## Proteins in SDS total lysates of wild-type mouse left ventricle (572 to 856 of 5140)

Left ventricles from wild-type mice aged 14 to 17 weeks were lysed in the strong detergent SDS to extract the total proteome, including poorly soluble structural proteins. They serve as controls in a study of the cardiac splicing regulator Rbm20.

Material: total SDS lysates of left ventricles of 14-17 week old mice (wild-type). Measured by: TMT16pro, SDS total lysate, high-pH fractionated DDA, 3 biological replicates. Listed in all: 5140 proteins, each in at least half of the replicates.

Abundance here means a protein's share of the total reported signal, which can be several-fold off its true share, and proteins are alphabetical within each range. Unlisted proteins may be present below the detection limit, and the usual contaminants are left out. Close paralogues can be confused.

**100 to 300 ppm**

| symbol | name |
| --- | --- |
| Abcb7 | Iron-sulfur clusters transporter ABCB7, mitochondrial |
| Abcd3 | ATP-binding cassette sub-family D member 3 |
| Aco1 | Cytoplasmic aconitate hydratase |
| Acsf3 | Malonate--CoA ligase ACSF3, mitochondrial |
| Acta1 | Actin, alpha skeletal muscle |
| Actn3 | Alpha-actinin-3 |
| Actr1a | Alpha-centractin |
| Add1 | Alpha-adducin |
| Adipoq | Adiponectin |
| Adk | Adenosine kinase |
| Adprhl1 | Inactive ADP-ribosyltransferase ARH2 |
| Adss1 | Adenylosuccinate synthetase isozyme 1 |
| Afdn | Afadin |
| Agrn | Agrin |
| Ahcy | Adenosylhomocysteinase |
| Ahsa1 | Activator of 90 kDa heat shock protein ATPase homolog 1 |
| Ak3 | GTP:AMP phosphotransferase AK3, mitochondrial |
| Akap1 | A-kinase anchor protein 1, mitochondrial |
| Akt2 | RAC-beta serine/threonine-protein kinase |
| Aldh1a1 | Aldehyde dehydrogenase 1A1 |
| Aldh1l2 | Mitochondrial 10-formyltetrahydrofolate dehydrogenase |
| Ampd3 | AMP deaminase 3 |
| Ank3 | Ankyrin-3 |
| Ankrd1 | Ankyrin repeat domain-containing protein 1 |
| Anxa4 | Annexin A4 |
| Anxa7 | Annexin A7 |
| Ap1b1 | AP-1 complex subunit beta-1 |
| Apmap | Adipocyte plasma membrane-associated protein |
| Apoa4 | Apolipoprotein A-IV |
| Apool | MICOS complex subunit Mic27 |
| Aqp1 | Aquaporin-1 |
| Arcn1 | Coatomer subunit delta |
| Atic | Bifunctional purine biosynthesis protein ATIC |
| Atp5if1 | ATPase inhibitor, mitochondrial |
| Atpaf1 | ATP synthase mitochondrial F1 complex assembly factor 1 |
| Auh | Methylglutaconyl-CoA hydratase, mitochondrial |
| Bag3 | BAG family molecular chaperone regulator 3 |
| Bcap29 | B-cell receptor-associated protein 29 |
| Bdh1 | D-beta-hydroxybutyrate dehydrogenase, mitochondrial |
| Bgn | Biglycan |
| Bpgm | Bisphosphoglycerate mutase |
| Bzw2 | eIF5-mimic protein 1 |
| C4b | Complement C4-B |
| C5 | Complement C5 |
| Camk2d | Calcium/calmodulin-dependent protein kinase type II subunit delta |
| Cap1 | Adenylyl cyclase-associated protein 1 |
| Cast | Calpastatin |
| Cbr2 | Carbonyl reductase [NADPH] 2 |
| Cct7 | T-complex protein 1 subunit eta |
| Cdc42bpb | Serine/threonine-protein kinase MRCK beta |
| Cdh5 | Cadherin-5 |
| Cenpv | Centromere protein V |
| Ces1c | Carboxylesterase 1C |
| Cfl2 | Cofilin-2 |
| Clpb | Mitochondrial disaggregase |
| Clu | Clusterin |
| Clybl | Citramalyl-CoA lyase, mitochondrial |
| Col15a1 | Collagen alpha-1(XV) chain |
| Copb1 | Coatomer subunit beta |
| Coq10a | Coenzyme Q10A |
| Coq6 | Ubiquinone biosynthesis monooxygenase COQ6, mitochondrial |
| Coro1c | Coronin-1C |
| Cox5a | Cytochrome c oxidase subunit 5A, mitochondrial |
| Cox6b1 | Cytochrome c oxidase subunit 6B1 |
| Cpt1a | Carnitine O-palmitoyltransferase 1, liver isoform |
| Cryab | Alpha-crystallin B chain |
| Csde1 | Cold shock domain-containing protein E1 |
| Cse1l | Exportin-2 |
| Cspg4 | Chondroitin sulfate proteoglycan 4 |
| Ctnnb1 | Catenin beta-1 |
| Ctnnd1 | Catenin delta-1 |
| Ctsd | Cathepsin D |
| Cul5 | Cullin-5 |
| Ddx1 | ATP-dependent RNA helicase DDX1 |
| Ddx19a | ATP-dependent RNA helicase DDX19A |
| Dnaja2 | DnaJ homolog subfamily A member 2 |
| Dnaja4 | DnaJ homolog subfamily A member 4 |
| Dpysl2 | Dihydropyrimidinase-related protein 2 |
| Dync1i2 | Cytoplasmic dynein 1 intermediate chain 2 |
| Eci1 | Enoyl-CoA delta isomerase 1, mitochondrial |
| Ecpas | Proteasome adapter and scaffold protein ECM29 |
| Eef1d | Elongation factor 1-delta |
| Ehbp1l1 | EH domain-binding protein 1-like protein 1 |
| Eif2s1 | Eukaryotic translation initiation factor 2 subunit 1 |
| Eif3g | Eukaryotic translation initiation factor 3 subunit G |
| Eif3h | Eukaryotic translation initiation factor 3 subunit H |
| Eif5b | Eukaryotic translation initiation factor 5B |
| Ephx1 | Epoxide hydrolase 1 |
| F13a1 | Coagulation factor XIII A chain |
| Farsa | Phenylalanine--tRNA ligase alpha subunit |
| Fbxo40 | F-box only protein 40 |
| Fech | Ferrochelatase, mitochondrial |
| Fhl1 | Four and a half LIM domains protein 1 |
| Fhod3 | FH1/FH2 domain-containing protein 3 |
| Filip1 | Filamin-A-interacting protein 1 |
| Fkbp3 | Peptidyl-prolyl cis-trans isomerase FKBP3 |
| Flii | Protein flightless-1 homolog |
| Flot2 | Flotillin-2 |
| Fmo2 | Dimethylaniline monooxygenase [N-oxide-forming] 2 |
| Gars1 | Glycine--tRNA ligase |
| Gart | Trifunctional purine biosynthetic protein adenosine-3 |
| Gatd3 | Glutamine amidotransferase-like class 1 domain-containing protein 3, mitochondrial |
| Gcdh | Glutaryl-CoA dehydrogenase, mitochondrial |
| Gcn1 | Stalled ribosome sensor GCN1 |
| Gk | Glycerol kinase |
| Gpc1 | Glypican-1 |
| Gpd1 | Glycerol-3-phosphate dehydrogenase [NAD(+)], cytoplasmic |
| Gpld1 | Phosphatidylinositol-glycan-specific phospholipase D |
| Gpx3 | Glutathione peroxidase 3 |
| Grpel1 | GrpE protein homolog 1, mitochondrial |
| Gspt1 | Eukaryotic peptide chain release factor GTP-binding subunit ERF3A |
| Gtf2i | General transcription factor II-I |
| H1-5 | Histone H1.5 |
| Hectd1 | E3 ubiquitin-protein ligase HECTD1 |
| Hhatl | Protein-cysteine N-palmitoyltransferase HHAT-like protein |
| Hmga1 | High mobility group protein HMG-I/HMG-Y |
| Hnrnpa1 | Heterogeneous nuclear ribonucleoprotein A1 |
| Hnrnpd | Heterogeneous nuclear ribonucleoprotein D0 |
| Hnrnpr | Heterogeneous nuclear ribonucleoprotein R |
| Hook3 | Protein Hook homolog 3 |
| Hyou1 | Hypoxia up-regulated protein 1 |
| Iars1 | Isoleucine--tRNA ligase, cytoplasmic |
| Ide | Insulin-degrading enzyme |
| Ighg2c | Immunoglobulin heavy constant gamma 2C |
| Ipo5 | Importin-5 |
| Itga6 | Integrin alpha-6 |
| Itih1 | Inter-alpha-trypsin inhibitor heavy chain H1 |
| Itih2 | Inter-alpha-trypsin inhibitor heavy chain H2 |
| Itih4 | Inter alpha-trypsin inhibitor, heavy chain 4 |
| Kars1 | Lysine--tRNA ligase |
| Kpnb1 | Importin subunit beta-1 |
| Krt8 | Keratin, type II cytoskeletal 8 |
| Kyat3 | Kynurenine--oxoglutarate transaminase 3 |
| L2hgdh | L-2-hydroxyglutarate dehydrogenase, mitochondrial |
| Lars1 | Leucine--tRNA ligase, cytoplasmic |
| Lman1 | Protein ERGIC-53 |
| Lrp1 | Prolow-density lipoprotein receptor-related protein 1 |
| Lrpap1 | Alpha-2-macroglobulin receptor-associated protein |
| Lta4h | Leukotriene A-4 hydrolase |
| Map1b | Microtubule-associated protein 1B |
| Map2k2 | Dual specificity mitogen-activated protein kinase kinase 2 |
| Mapre2 | Microtubule-associated protein RP/EB family member 2 |
| Mars1 | Methionine--tRNA ligase, cytoplasmic |
| Mccc2 | Methylcrotonoyl-CoA carboxylase beta chain, mitochondrial |
| Mcur1 | Mitochondrial calcium uniporter regulator 1 |
| Mecp2 | Methyl-CpG-binding protein 2 |
| Mfge8 | Lactadherin |
| Mia3 | Transport and Golgi organization protein 1 homolog |
| Mipep | Mitochondrial intermediate peptidase |
| Mlec | Malectin |
| Mlycd | Malonyl-CoA decarboxylase, mitochondrial |
| Mmut | Methylmalonyl-CoA mutase, mitochondrial |
| Mpc1 | Mitochondrial pyruvate carrier 1 |
| Mt-Cyb | Cytochrome b |
| Mtarc2 | Mitochondrial amidoxime reducing component 2 |
| Mtch2 | Mitochondrial carrier homolog 2 |
| Mtor | Serine/threonine-protein kinase mTOR |
| Myl12b | Myosin regulatory light chain 12B |
| Myo18b | Myosin XVIIIb |
| Myo1b | Unconventional myosin-Ib |
| Myot | Myotilin |
| Naa15 | N-alpha-acetyltransferase 15, NatA auxiliary subunit |
| Ndufa2 | NADH dehydrogenase [ubiquinone] 1 alpha subcomplex subunit 2 |
| Ndufb11 | NADH dehydrogenase [ubiquinone] 1 beta subcomplex subunit 11, mitochondrial |
| Nfs1 | Cysteine desulfurase |
| Nt5c3a | Cytosolic 5'-nucleotidase 3A |
| Nup93 | Nuclear pore complex protein Nup93 |
| Oat | Ornithine aminotransferase, mitochondrial |
| Obsl1 | Obscurin-like protein 1 |
| Oxnad1 | Oxidoreductase NAD-binding domain-containing protein 1 |
| Pafah1b1 | Platelet-activating factor acetylhydrolase IB subunit beta |
| Pakap | PALM2-AKAP2 fusion protein |
| Palmd | Palmdelphin |
| Pals2 | Protein PALS2 |
| Papln | Papilin |
| Pcbp1 | Poly(rC)-binding protein 1 |
| Pdhx | Pyruvate dehydrogenase protein X component, mitochondrial |
| Pdpr | Pyruvate dehydrogenase phosphatase regulatory subunit, mitochondrial |
| Phb1 | Prohibitin 1 |
| Plin2 | Perilipin-2 |
| Plin3 | Perilipin-3 |
| Pmpca | Mitochondrial-processing peptidase subunit alpha |
| Pnpt1 | Polyribonucleotide nucleotidyltransferase 1, mitochondrial |
| Postn | Periostin |
| Ppp1cb | Serine/threonine-protein phosphatase PP1-beta catalytic subunit |
| Ppp1r3a | Protein phosphatase 1 regulatory subunit 3A |
| Ppp2r5a | Serine/threonine-protein phosphatase 2A 56 kDa regulatory subunit alpha isoform |
| Prkaca | cAMP-dependent protein kinase catalytic subunit alpha |
| Prkar1a | cAMP-dependent protein kinase type I-alpha regulatory subunit |
| Prkar2a | cAMP-dependent protein kinase type II-alpha regulatory subunit |
| Prpf19 | Pre-mRNA-processing factor 19 |
| Prpf8 | Pre-mRNA-processing-splicing factor 8 |
| Prph | Peripherin |
| Psma4 | Proteasome subunit alpha type-4 |
| Psma6 | Proteasome subunit alpha type-6 |
| Psmc2 | 26S proteasome regulatory subunit 7 |
| Psmc3 | 26S proteasome regulatory subunit 6A |
| Psmc5 | 26S proteasome regulatory subunit 8 |
| Psmc6 | 26S proteasome regulatory subunit 10B |
| Psmd13 | 26S proteasome non-ATPase regulatory subunit 13 |
| Psmd5 | 26S proteasome non-ATPase regulatory subunit 5 |
| Psmd6 | 26S proteasome non-ATPase regulatory subunit 6 |
| Pura | Transcriptional activator protein Pur-alpha |
| Pxdn | Peroxidasin homolog |
| Qars1 | Glutamine--tRNA ligase |
| Rab11b | Ras-related protein Rab-11B |
| Rab1b | Ras-related protein Rab-1B |
| Rab6a | Ras-related protein Rab-6A |
| Rab7a | Ras-related protein Rab-7a |
| Rac1 | Ras-related C3 botulinum toxin substrate 1 |
| Ran | GTP-binding nuclear protein Ran |
| Rap1b | Ras-related protein Rap-1b |
| Rmdn1 | Regulator of microtubule dynamics protein 1 |
| Rock1 | Rho-associated protein kinase 1 |
| Rpl10 | Large ribosomal subunit protein uL16 |
| Rpl12 | Large ribosomal subunit protein uL11 |
| Rpl14 | Large ribosomal subunit protein eL14 |
| Rpl21 | Large ribosomal subunit protein eL21 |
| Rpl23a | Large ribosomal subunit protein uL23 |
| Rpl26 | Large ribosomal subunit protein uL24 |
| Rpl36a | Large ribosomal subunit protein eL42 |
| Rpl7 | Large ribosomal subunit protein uL30 |
| Rpl7a | Large ribosomal subunit protein eL8 |
| Rpl8 | Large ribosomal subunit protein uL2 |
| Rps10 | Small ribosomal subunit protein eS10 |
| Rps13 | Small ribosomal subunit protein uS15 |
| Rps14 | Small ribosomal subunit protein uS11 |
| Rps15 | Small ribosomal subunit protein uS19 |
| Rps19 | Small ribosomal subunit protein eS19 |
| Rps23 | Small ribosomal subunit protein uS12 |
| Rps7 | Small ribosomal subunit protein eS7 |
| Rps8 | Small ribosomal subunit protein eS8 |
| Rtcb | RNA-splicing ligase RtcB homolog |
| Sacm1l | Phosphatidylinositol-3-phosphatase SAC1 |
| Sccpdh | Saccharopine dehydrogenase-like oxidoreductase |
| Scp2 | Sterol carrier protein 2 |
| Sepsecs | O-phosphoseryl-tRNA(Sec) selenium transferase |
| Serpina1a | Alpha-1-antitrypsin 1-1 |
| Serpina3k | Serine protease inhibitor A3K |
| Serpinb6 | Serpin B6 |
| Serpinf2 | Alpha-2-antiplasmin |
| Sf3b1 | Splicing factor 3B subunit 1 |
| Sf3b2 | Splicing factor 3B subunit 2 |
| Sf3b3 | Splicing factor 3B subunit 3 |
| Sgca | Alpha-sarcoglycan |
| Sgcb | Beta-sarcoglycan |
| Slc16a1 | Monocarboxylate transporter 1 |
| Slk | STE20-like serine/threonine-protein kinase |
| Smc3 | Structural maintenance of chromosomes protein 3 |
| Smtn | Smoothelin |
| Snrnp200 | U5 small nuclear ribonucleoprotein 200 kDa helicase |
| Snx2 | Sorting nexin-2 |
| Snx6 | Sorting nexin-6 |
| Sod2 | Superoxide dismutase [Mn], mitochondrial |
| Spag9 | C-Jun-amino-terminal kinase-interacting protein 4 |
| Srsf1 | Serine/arginine-rich splicing factor 1 |
| Srsf3 | Serine/arginine-rich splicing factor 3 |
| Stxbp3 | Syntaxin-binding protein 3 |
| Suclg2 | Succinate--CoA ligase [GDP-forming] subunit beta, mitochondrial |
| Taldo1 | Transaldolase |
| Tbrg4 | FAST kinase domain-containing protein 4 |
| Tcap | Telethonin |
| Tcp1 | T-complex protein 1 subunit alpha |
| Tfrc | Transferrin receptor protein 1 |
| Thrap3 | Thyroid hormone receptor-associated protein 3 |
| Timm50 | Mitochondrial import inner membrane translocase subunit TIM50 |
| Tkt | Transketolase |
| Top2b | DNA topoisomerase 2-beta |
| Tor1aip1 | Torsin-1A-interacting protein 1 |
| Tpm3-rs7 | Tropomyosin 3, related sequence 7 |
| Tpp2 | Tripeptidyl-peptidase 2 |
| Tra2b | Transformer-2 protein homolog beta |
| Trip11 | Thyroid hormone receptor interactor 11 |
| Tuba8 | Tubulin alpha-8 chain |
| Tubb4a | Tubulin beta-4A chain |
| Upf1 | Regulator of nonsense transcripts 1 |
| Uqcr10 | Cytochrome b-c1 complex subunit 9 |
| Uso1 | General vesicular transport factor p115 |
| Usp24 | Ubiquitin carboxyl-terminal hydrolase 24 |
| Usp5 | Ubiquitin carboxyl-terminal hydrolase 5 |
| Vapb | Vesicle-associated membrane protein-associated protein B |
| Vars1 | Valine--tRNA ligase |
| Vtn | Vitronectin |
| Xdh | Xanthine dehydrogenase/oxidase |
| Yars1 | Tyrosine--tRNA ligase, cytoplasmic |